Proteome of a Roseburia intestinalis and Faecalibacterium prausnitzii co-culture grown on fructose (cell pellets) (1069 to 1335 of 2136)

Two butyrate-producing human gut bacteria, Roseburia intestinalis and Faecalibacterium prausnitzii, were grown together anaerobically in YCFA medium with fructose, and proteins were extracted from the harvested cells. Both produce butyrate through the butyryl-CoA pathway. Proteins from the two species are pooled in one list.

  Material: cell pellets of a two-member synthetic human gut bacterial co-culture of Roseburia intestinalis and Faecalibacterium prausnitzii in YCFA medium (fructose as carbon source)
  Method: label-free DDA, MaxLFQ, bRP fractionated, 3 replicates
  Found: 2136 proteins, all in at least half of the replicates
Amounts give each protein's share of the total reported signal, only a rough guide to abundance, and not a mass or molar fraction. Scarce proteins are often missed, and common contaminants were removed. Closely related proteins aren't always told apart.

Id	Description	Organism	Share (ppm)
WP_006855852.1	glycosyltransferase family 2 protein	Roseburia intestinalis	100
WP_005928840.1	sugar transporter	Faecalibacterium prausnitzii	100
WP_035393994.1	adenylosuccinate lyase	Faecalibacterium prausnitzii	100
WP_005934239.1	sugar phosphate isomerase/epimerase	Faecalibacterium prausnitzii	100
WP_005936545.1	hypothetical protein	Faecalibacterium prausnitzii	100
WP_006857690.1	arginine--tRNA ligase	Roseburia intestinalis	100
WP_005931833.1	Cof-type HAD-IIB family hydrolase	Faecalibacterium prausnitzii	100
WP_005935242.1	O-acetylhomoserine aminocarboxypropyltransferase/cysteine synthase	Faecalibacterium prausnitzii	100
WP_015560506.1	phenylalanine--tRNA ligase subunit alpha		100
WP_006857007.1	heat-inducible transcription repressor HrcA	Roseburia intestinalis	100
WP_005932394.1	hypothetical protein	Faecalibacterium prausnitzii	100
WP_005932859.1	HAD hydrolase-like protein	Faecalibacterium prausnitzii	100
WP_005935290.1	large conductance mechanosensitive channel protein MscL	Faecalibacterium prausnitzii	99
WP_134523003.1	GerMN domain-containing protein	Roseburia intestinalis	99
WP_005934168.1	1-deoxy-D-xylulose-5-phosphate synthase	Faecalibacterium prausnitzii	99
WP_005936154.1	FAD-dependent thymidylate synthase	Faecalibacterium prausnitzii	99
WP_006857699.1	NUDIX hydrolase	Roseburia intestinalis	99
WP_005929193.1	TrkA family potassium uptake protein	Faecalibacterium prausnitzii	99
WP_005934648.1	fumarylacetoacetate hydrolase family protein	Faecalibacterium prausnitzii	99
WP_005930233.1	membrane dipeptidase	Faecalibacterium prausnitzii	98
WP_055194038.1	UDP-galactopyranose mutase	Roseburia intestinalis	98
WP_006857776.1	ATP synthase F0 subunit C		98
WP_099045440.1	BREX system P-loop protein BrxC	Faecalibacterium prausnitzii	98
WP_015521386.1	chromosomal replication initiator protein DnaA	Roseburia intestinalis	97
WP_006856449.1	serine hydroxymethyltransferase		97
WP_005928905.1	hypothetical protein	Faecalibacterium prausnitzii	97
WP_005932883.1	signal recognition particle-docking protein FtsY	Faecalibacterium prausnitzii	96
WP_005932642.1	esterase family protein	Faecalibacterium prausnitzii	96
WP_006857934.1	S-ribosylhomocysteine lyase	Roseburia intestinalis	96
WP_005930273.1	ATP synthase F1 subunit delta	Faecalibacterium prausnitzii	96
WP_005929342.1	sigma-70 family RNA polymerase sigma factor	Faecalibacterium prausnitzii	96
WP_099357193.1	molybdopterin dehydrogenase	Faecalibacterium prausnitzii	96
WP_044998497.1	bifunctional 5,10-methylenetetrahydrofolate dehydrogenase/5,10-methenyltetrahydrofolate cyclohydrolase	Roseburia intestinalis	96
WP_005935419.1	hypothetical protein	Faecalibacterium prausnitzii	95
WP_005928869.1	N-acetyl-gamma-glutamyl-phosphate reductase	Faecalibacterium prausnitzii	95
WP_005928834.1	sugar transporter	Faecalibacterium prausnitzii	95
WP_022113087.1	N-acetyl sugar amidotransferase	Roseburia intestinalis	95
WP_015521135.1	ABC transporter ATP-binding protein	Roseburia intestinalis	95
WP_015522214.1	formate C-acetyltransferase	Roseburia intestinalis	95
WP_005933096.1	4Fe-4S dicluster domain-containing protein	Faecalibacterium prausnitzii	94
WP_006855207.1	PBP1A family penicillin-binding protein	Roseburia intestinalis	94
WP_005932164.1	Ig domain-containing protein	Faecalibacterium prausnitzii	94
WP_134523039.1	excinuclease ABC subunit UvrA	Roseburia intestinalis	94
WP_005928440.1	3-dehydroquinate synthase	Faecalibacterium prausnitzii	94
WP_005934518.1	uridine kinase	Faecalibacterium prausnitzii	94
WP_006855193.1	cell division ATP-binding protein FtsE	Roseburia intestinalis	94
WP_006856018.1	extracellular solute-binding protein	Roseburia intestinalis	94
WP_055195947.1	adenine deaminase	Roseburia intestinalis	94
WP_006857491.1	flagellar basal body rod modification protein FlgD		94
WP_006858395.1	DUF975 family protein	Roseburia intestinalis	94
WP_005933531.1	hypothetical protein	Faecalibacterium prausnitzii	93
WP_006855925.1	4Fe-4S dicluster domain-containing protein	Roseburia intestinalis	93
WP_006859129.1	peptide chain release factor 1		93
WP_006858264.1	galactokinase	Roseburia intestinalis	93
WP_035394323.1	4-alpha-glucanotransferase	Faecalibacterium prausnitzii	93
WP_006858202.1	DUF342 domain-containing protein	Roseburia intestinalis	93
WP_006855296.1	ketoacyl-ACP synthase III	Roseburia intestinalis	93
WP_035393907.1	ATP-binding cassette domain-containing protein	Faecalibacterium prausnitzii	93
WP_005935603.1	aminotransferase class I/II-fold pyridoxal phosphate-dependent enzyme	Faecalibacterium prausnitzii	92
WP_044999248.1	BMP family ABC transporter substrate-binding protein	Roseburia intestinalis	92
WP_005934863.1	energy-coupling factor transporter ATPase	Faecalibacterium prausnitzii	92
WP_006855590.1	ATP-dependent chaperone ClpB	Roseburia intestinalis	92
WP_005929222.1	AAA family ATPase	Faecalibacterium prausnitzii	92
WP_005931188.1	preprotein translocase subunit SecE	Faecalibacterium prausnitzii	92
WP_006856260.1	cytidylate kinase-like family protein	Roseburia intestinalis	92
WP_005934762.1	type I restriction-modification system subunit M	Faecalibacterium prausnitzii	91
WP_005934361.1	polyphosphate kinase 1	Faecalibacterium prausnitzii	91
WP_005928713.1	patatin-like phospholipase family protein	Faecalibacterium prausnitzii	91
WP_005934774.1	hypothetical protein	Faecalibacterium prausnitzii	91
WP_005932703.1	Stk1 family PASTA domain-containing Ser/Thr kinase	Faecalibacterium prausnitzii	91
WP_005929450.1	ABC transporter ATP-binding protein	Faecalibacterium prausnitzii	91
WP_006855869.1	hypothetical protein	Roseburia intestinalis	91
WP_035393866.1	ABC transporter ATP-binding protein	Faecalibacterium prausnitzii	91
WP_006857848.1	type I methionyl aminopeptidase	Roseburia intestinalis	91
WP_099357356.1	hypothetical protein	Faecalibacterium prausnitzii	90
WP_097772201.1	threonylcarbamoyl-AMP synthase	Faecalibacterium prausnitzii	89
WP_005932634.1	heavy metal translocating P-type ATPase	Faecalibacterium prausnitzii	89
WP_035393233.1	stage 0 sporulation family protein	Faecalibacterium prausnitzii	89
CS3B02G186100.1			89
WP_005929618.1	helix-turn-helix transcriptional regulator	Faecalibacterium prausnitzii	89
WP_006858028.1	hypothetical protein	Roseburia intestinalis	89
WP_006857419.1	ABC transporter substrate-binding protein	Roseburia intestinalis	89
WP_035394446.1	PhoH family protein	Faecalibacterium prausnitzii	89
WP_005934487.1	class I SAM-dependent rRNA methyltransferase	Faecalibacterium prausnitzii	89
WP_005931873.1	hypothetical protein	Faecalibacterium prausnitzii	88
WP_005931163.1	tRNA (adenosine(37)-N6)-threonylcarbamoyltransferase complex transferase subunit TsaD	Faecalibacterium prausnitzii	88
WP_006855194.1	CdaR family transcriptional regulator		88
WP_006856347.1	hypothetical protein	Roseburia intestinalis	88
WP_006856627.1	LacI family transcriptional regulator	Roseburia intestinalis	88
WP_005936151.1	deoxynucleoside kinase	Faecalibacterium prausnitzii	88
WP_022113200.1	ParA family protein	Roseburia intestinalis	87
WP_015559982.1	sugar ABC transporter ATP-binding protein		87
WP_099357316.1	UDP-galactopyranose mutase	Faecalibacterium prausnitzii	87
WP_006857087.1	methionine--tRNA ligase	Roseburia intestinalis	87
WP_022112518.1	flavodoxin-dependent (E)-4-hydroxy-3-methylbut-2-enyl-diphosphate synthase	Roseburia intestinalis	87
WP_006857083.1	methyl-accepting chemotaxis protein	Roseburia intestinalis	87
WP_005934257.1		Faecalibacterium prausnitzii	87
WP_006857197.1	Fe-S cluster assembly scaffold protein NifU	Roseburia intestinalis	87
WP_015560217.1	Lrp/AsnC family transcriptional regulator	Roseburia intestinalis	87
WP_005935536.1	phosphate acyltransferase PlsX	Faecalibacterium prausnitzii	87
WP_006855360.1	undecaprenyldiphospho-muramoylpentapeptide beta-N-acetylglucosaminyltransferase	Roseburia intestinalis	87
WP_134523135.1	efflux RND transporter periplasmic adaptor subunit	Roseburia intestinalis	86
WP_005934960.1	hypothetical protein	Faecalibacterium prausnitzii	86
WP_005934516.1	C39 family peptidase	Faecalibacterium prausnitzii	86
WP_006857025.1	HAMP domain-containing protein	Roseburia intestinalis	86
WP_015521812.1	1-phosphofructokinase	Roseburia intestinalis	86
WP_005932946.1	hypothetical protein	Faecalibacterium prausnitzii	86
WP_022112227.1	ABC transporter ATP-binding protein	Roseburia intestinalis	86
WP_005934580.1	O-acetylhomoserine aminocarboxypropyltransferase/cysteine synthase	Faecalibacterium prausnitzii	86
WP_134523005.1	cysteine desulfurase NifS	Roseburia intestinalis	86
WP_082210765.1	N4-gp56 family major capsid protein	Faecalibacterium prausnitzii	86
WP_005931038.1	transcriptional regulator	Faecalibacterium prausnitzii	86
WP_006855503.1	ATP-dependent Clp protease ATP-binding subunit ClpX	Roseburia intestinalis	85
WP_006858915.1	DUF5050 domain-containing protein	Roseburia intestinalis	85
WP_134523236.1	peptide chain release factor 3	Roseburia intestinalis	85
WP_015521587.1	galactose mutarotase	Roseburia intestinalis	85
WP_035394619.1	lysozyme M1 (1,4-beta-N-acetylmuramidase)	Faecalibacterium prausnitzii	85
WP_005934091.1	alpha-glucosidase	Faecalibacterium prausnitzii	85
WP_006858636.1	extracellular solute-binding protein	Roseburia intestinalis	84
WP_005929018.1	galactose mutarotase	Faecalibacterium prausnitzii	84
WP_035393223.1	L-serine ammonia-lyase, iron-sulfur-dependent, subunit alpha	Faecalibacterium prausnitzii	84
WP_050762812.1	dihydropteroate synthase	Faecalibacterium prausnitzii	84
WP_006855362.1	SCP2 sterol-binding domain-containing protein	Roseburia intestinalis	84
WP_005935416.1	hypothetical protein	Faecalibacterium prausnitzii	84
WP_005929331.1	flavin reductase family protein	Faecalibacterium prausnitzii	84
WP_005933862.1	Na/Pi cotransporter family protein	Faecalibacterium prausnitzii	84
WP_035393437.1	cadmium ABC transporter ATPase	Faecalibacterium prausnitzii	84
WP_005929344.1	DUF4349 domain-containing protein	Faecalibacterium prausnitzii	84
WP_035393196.1	16S rRNA (uracil(1498)-N(3))-methyltransferase	Faecalibacterium prausnitzii	83
WP_035394648.1	type 1 glutamine amidotransferase-like domain-containing protein	Faecalibacterium prausnitzii	83
WP_035394831.1	Ig domain-containing protein	Faecalibacterium prausnitzii	83
WP_006857409.1	aldo/keto reductase	Roseburia intestinalis	83
WP_006856014.1	gluconate 5-dehydrogenase	Roseburia intestinalis	83
WP_035394001.1	dUTP diphosphatase	Faecalibacterium prausnitzii	82
WP_005932176.1	DUF3783 domain-containing protein	Faecalibacterium prausnitzii	82
WP_006858550.1	phosphoribosylaminoimidazolecarboxamide formyltransferase	Roseburia intestinalis	82
WP_005931794.1	transporter substrate-binding domain-containing protein	Faecalibacterium prausnitzii	82
WP_005935655.1	patatin family protein	Faecalibacterium prausnitzii	82
WP_006856999.1			82
WP_005933420.1	hypothetical protein	Faecalibacterium prausnitzii	81
WP_015520349.1	molecular chaperone HtpG	Roseburia intestinalis	81
WP_006855625.1	glutamine--fructose-6-phosphate transaminase (isomerizing)	Roseburia intestinalis	81
WP_099357235.1	pyridoxamine kinase	Faecalibacterium prausnitzii	81
WP_035394994.1	hypothetical protein	Faecalibacterium prausnitzii	81
WP_006855518.1	Hsp33 family molecular chaperone HslO	Roseburia intestinalis	81
WP_005930152.1	aminotransferase class V-fold PLP-dependent enzyme	Faecalibacterium prausnitzii	81
WP_015522174.1	energy-coupling factor transporter ATPase	Roseburia intestinalis	80
WP_006856503.1	glycogen/starch/alpha-glucan phosphorylase	Roseburia intestinalis	80
WP_015559783.1	cupin domain-containing protein	Roseburia intestinalis	80
WP_006856695.1	hypothetical protein	Roseburia intestinalis	80
WP_005934261.1	endonuclease MutS2	Faecalibacterium prausnitzii	80
WP_006855338.1	type III pantothenate kinase	Roseburia intestinalis	80
WP_005931771.1	ABC transporter ATP-binding protein	Faecalibacterium prausnitzii	80
WP_005929346.1	dihydroxy-acid dehydratase	Faecalibacterium prausnitzii	79
WP_006857146.1	tyrosine--tRNA ligase	Roseburia intestinalis	79
WP_005934698.1	RnfABCDGE type electron transport complex subunit D	Faecalibacterium prausnitzii	79
WP_006859401.1	AIM24 family protein	Roseburia intestinalis	79
WP_005929262.1	DEAD/DEAH box helicase	Faecalibacterium prausnitzii	79
WP_005929339.1	ornithine carbamoyltransferase	Faecalibacterium prausnitzii	79
WP_006856639.1	zinc-binding dehydrogenase	Roseburia intestinalis	79
WP_006856648.1	ABC transporter ATP-binding protein	Roseburia intestinalis	79
WP_099357202.1	hydratase	Faecalibacterium prausnitzii	79
WP_005928872.1	argininosuccinate lyase	Faecalibacterium prausnitzii	79
WP_006856087.1		Roseburia intestinalis	79
WP_015560247.1	GNAT family N-acetyltransferase	Roseburia intestinalis	79
WP_005936353.1	hypothetical protein	Faecalibacterium prausnitzii	79
WP_005932914.1	competence/damage-inducible protein A	Faecalibacterium prausnitzii	78
WP_035394851.1	antibiotic biosynthesis monooxygenase	Faecalibacterium prausnitzii	78
WP_082241381.1	bifunctional glutamate N-acetyltransferase/amino-acid acetyltransferase ArgJ	Roseburia intestinalis	78
WP_005929026.1	efflux RND transporter permease subunit	Faecalibacterium prausnitzii	78
WP_005933082.1	ATP synthase F1 subunit gamma	Faecalibacterium prausnitzii	78
WP_015560537.1	molybdopterin-dependent oxidoreductase	Roseburia intestinalis	78
WP_005932030.1	carboxylesterase family protein	Faecalibacterium prausnitzii	78
WP_005930594.1	DUF4981 domain-containing protein	Faecalibacterium prausnitzii	78
WP_006858258.1	DNA helicase PcrA	Roseburia intestinalis	78
WP_006858403.1	aspartate aminotransferase family protein	Roseburia intestinalis	78
WP_005932885.1	YhbY family RNA-binding protein		78
WP_005929099.1	NUDIX hydrolase	Faecalibacterium prausnitzii	78
WP_035393693.1	peptidase M16	Faecalibacterium prausnitzii	77
WP_005934430.1	YhcH/YjgK/YiaL family protein	Faecalibacterium prausnitzii	77
WP_006855512.1	L,D-transpeptidase family protein	Roseburia intestinalis	77
WP_005936530.1		Faecalibacterium prausnitzii	77
WP_006857470.1	chemotaxis protein CheD	Roseburia intestinalis	77
WP_006857645.1	NAD-dependent DNA ligase LigA	Roseburia intestinalis	76
WP_005935331.1	hypothetical protein	Faecalibacterium prausnitzii	76
WP_006857774.1	ATP synthase F1 subunit delta	Roseburia intestinalis	76
WP_044999498.1	Asp-tRNA(Asn)/Glu-tRNA(Gln) amidotransferase subunit GatA	Roseburia intestinalis	76
WP_006858042.1	(d)CMP kinase	Roseburia intestinalis	76
WP_006857747.1	ParB/RepB/Spo0J family partition protein	Roseburia intestinalis	76
WP_006856355.1	aminotransferase class I/II-fold pyridoxal phosphate-dependent enzyme	Roseburia intestinalis	76
WP_006856567.1	hypothetical protein	Roseburia intestinalis	76
WP_005934710.1	alanyl-tRNA editing protein	Faecalibacterium prausnitzii	75
WP_006858183.1	beta-glucosidase	Roseburia intestinalis	75
WP_006856833.1	TRAP transporter substrate-binding protein	Roseburia intestinalis	75
WP_006857504.1	type I DNA topoisomerase	Roseburia intestinalis	75
WP_006858608.1	RNA-binding transcriptional accessory protein	Roseburia intestinalis	75
WP_022111945.1	6-phosphofructokinase	Roseburia intestinalis	75
WP_006856200.1	carbohydrate ABC transporter permease	Roseburia intestinalis	75
WP_005934838.1	LacI family transcriptional regulator	Faecalibacterium prausnitzii	75
WP_006858921.1	RNA degradosome polyphosphate kinase	Roseburia intestinalis	75
WP_163397092.1	hypothetical protein	Faecalibacterium prausnitzii	75
WP_006858737.1	argininosuccinate lyase	Roseburia intestinalis	74
WP_005930465.1	2-hydroxyglutaryl-CoA dehydratase	Faecalibacterium prausnitzii	74
WP_006855921.1	DUF1653 domain-containing protein	Roseburia intestinalis	74
WP_055193790.1	ATP-dependent metallopeptidase FtsH/Yme1/Tma family protein	Roseburia intestinalis	74
WP_005932756.1	purine permease	Faecalibacterium prausnitzii	74
WP_049938250.1	flagellar motor protein MotB	Roseburia intestinalis	74
WP_006855933.1	ABC transporter substrate-binding protein	Roseburia intestinalis	74
WP_005930075.1	hypothetical protein	Faecalibacterium prausnitzii	74
WP_006855820.1	DUF4317 domain-containing protein	Roseburia intestinalis	74
WP_022112403.1	InlB B-repeat-containing protein	Roseburia intestinalis	74
WP_005936248.1	host-nuclease inhibitor protein Gam	Faecalibacterium prausnitzii	74
WP_006858982.1	NAD(P)/FAD-dependent oxidoreductase	Roseburia intestinalis	73
EET59603.1	proline--tRNA ligase	Marvinbryantia formatexigens	73
WP_006859040.1	adenosine deaminase	Roseburia intestinalis	73
WP_022112240.1	NAD(P)-dependent glycerol-3-phosphate dehydrogenase	Roseburia intestinalis	73
WP_006856055.1	guanylate kinase	Roseburia intestinalis	73
WP_006857092.1	aquaporin family protein		73
WP_117533782.1	ECF transporter S component	Faecalibacterium prausnitzii	73
WP_006857960.1	ferrous iron transport protein B	Roseburia intestinalis	73
WP_118413000.1	peptide chain release factor 2	Roseburia intestinalis	73
WP_005936533.1	GNAT family N-acetyltransferase	Faecalibacterium prausnitzii	73
WP_006855395.1	LCP family protein	Roseburia intestinalis	73
WP_006856220.1	O-acetylhomoserine aminocarboxypropyltransferase/cysteine synthase	Roseburia intestinalis	72
WP_015560518.1	isopropylmalate/homocitrate/citramalate synthase		72
WP_006858126.1	xylulokinase	Roseburia intestinalis	72
WP_005931562.1	ATP-dependent zinc metalloprotease FtsH	Faecalibacterium prausnitzii	72
WP_035393701.1	ROK family protein	Faecalibacterium prausnitzii	72
WP_015520098.1	diaminopimelate decarboxylase		72
WP_035393714.1	sugar phosphate isomerase/epimerase	Faecalibacterium prausnitzii	72
WP_005929453.1	ABC transporter ATP-binding protein	Faecalibacterium prausnitzii	72
WP_005935658.1	nitroreductase family protein	Faecalibacterium prausnitzii	72
WP_006856668.1	teichoic acid biosynthesis protein	Roseburia intestinalis	72
WP_044999422.1	N-acetyl-gamma-glutamyl-phosphate reductase	Roseburia intestinalis	72
WP_035393742.1	Gfo/Idh/MocA family oxidoreductase	Faecalibacterium prausnitzii	71
WP_006857924.1	tRNA 4-thiouridine(8) synthase ThiI	Roseburia intestinalis	71
WP_005933951.1	prolipoprotein diacylglyceryl transferase	Faecalibacterium prausnitzii	71
WP_005933837.1	homoserine kinase	Faecalibacterium prausnitzii	71
WP_006856319.1	hypoxanthine phosphoribosyltransferase	Roseburia intestinalis	71
WP_005933031.1	PTS sugar transporter subunit IIB	Faecalibacterium prausnitzii	71
WP_006855594.1	cyclodeaminase/cyclohydrolase family protein	Roseburia intestinalis	70
WP_005932044.1	nucleoid-associated protein	Faecalibacterium prausnitzii	70
WP_015522173.1	tRNA (cytidine(34)-2'-O)-methyltransferase		70
WP_005928761.1	hypothetical protein	Faecalibacterium prausnitzii	70
WP_035394634.1	serine dehydratase subunit alpha family protein	Faecalibacterium prausnitzii	69
WP_006855621.1	methyl-accepting chemotaxis protein	Roseburia intestinalis	69
WP_005933113.1	topoisomerase IV	Faecalibacterium prausnitzii	69
WP_005932875.1	class I SAM-dependent methyltransferase	Faecalibacterium prausnitzii	69
WP_006857917.1	U32 family peptidase	Roseburia intestinalis	69
WP_006855953.1	XTP/dITP diphosphatase	Roseburia intestinalis	69
WP_006857125.1	Na/Pi cotransporter family protein	Roseburia intestinalis	68
WP_006859069.1	helix-turn-helix domain-containing protein	Roseburia intestinalis	68
WP_006855927.1	cytidylate kinase-like family protein	Roseburia intestinalis	68
WP_005929984.1	hypothetical protein	Faecalibacterium prausnitzii	68
WP_005933909.1	glutamate synthase subunit beta	Faecalibacterium prausnitzii	68
WP_005933373.1	RluA family pseudouridine synthase	Faecalibacterium prausnitzii	68
WP_099357220.1	S1 RNA-binding domain-containing protein	Faecalibacterium prausnitzii	68
WP_005922676.1	hypothetical protein	Faecalibacterium prausnitzii	68
WP_134523362.1	PTS transporter subunit EIIC	Roseburia intestinalis	68
WP_044998504.1	polyphosphate:AMP phosphotransferase	Roseburia intestinalis	68
WP_005934477.1	6-phosphofructokinase	Faecalibacterium prausnitzii	67
WP_006857530.1	hypothetical protein	Roseburia intestinalis	67
WP_005929471.1	phosphoglycerate dehydrogenase	Faecalibacterium prausnitzii	67
WP_006856062.1	hypothetical protein	Roseburia intestinalis	67
WP_006858260.1		Roseburia intestinalis	67
WP_005934514.1	nucleoside hydrolase	Faecalibacterium prausnitzii	67
WP_005936303.1	hypothetical protein	Faecalibacterium prausnitzii	67